Chlorocebus sabaeus Serpin family B member 9 (SERPINB9)

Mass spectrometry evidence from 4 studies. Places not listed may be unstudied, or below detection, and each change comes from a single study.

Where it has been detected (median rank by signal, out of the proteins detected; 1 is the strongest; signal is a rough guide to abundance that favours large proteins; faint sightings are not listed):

* COS-7 cells [rank 1300 of 7900 (1 study)]
* Vero E6 cells (Chlorocebus sabaeus with Severe acute respiratory syndrome coronavirus 2) [rank 600 of 1600 (3 studies, 320 to 1300)]
* Vero E6 cells [rank 1700 of 6100 (1 study)]